**JEQ12_005566 (AP-2 complex subunit alpha), Ovis aries**

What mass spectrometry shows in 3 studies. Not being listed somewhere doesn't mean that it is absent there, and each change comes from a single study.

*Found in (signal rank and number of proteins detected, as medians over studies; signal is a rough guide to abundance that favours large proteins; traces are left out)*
- lymphatic muscle cells | no. 270 of 770 (1 study)
- liver | no. 760 of 4800 (1 study)

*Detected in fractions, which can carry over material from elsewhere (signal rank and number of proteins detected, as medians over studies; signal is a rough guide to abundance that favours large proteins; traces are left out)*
- amniotic epithelial cells, culture medium | no. 460 of 2400 (1 study)